**VIT_08s0007g00840 (Ribulose bisphosphate carboxylase/oxygenase activase, chloroplastic), Vitis vinifera**

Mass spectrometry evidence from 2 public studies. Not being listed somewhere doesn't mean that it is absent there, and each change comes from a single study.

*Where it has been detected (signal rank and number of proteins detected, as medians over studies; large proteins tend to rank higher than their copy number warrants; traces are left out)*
leaf (Vitis vinifera with Grapevine red blotch virus): no. 29 of 3000 (1 study)
leaf: no. 30 of 2900 (1 study)
young leaf: no. 49 of 2400 (1 study)
young leaf (Vitis vinifera with Grapevine red blotch virus): no. 49 of 2400 (1 study)
leaf petiole (Vitis vinifera with Grapevine red blotch virus): no. 350 of 4000 (1 study)
berry mesocarp: no. 240 of 1400 (1 study)
leaf petiole: no. 460 of 3900 (1 study)

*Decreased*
veraison vs pre-veraison [berry mesocarp of Niagara Rosada grapevine]: 3.8-fold (n=3)
post-veraison vs pre-veraison [berry mesocarp of Niagara Rosada grapevine]: 4.7-fold (n=3)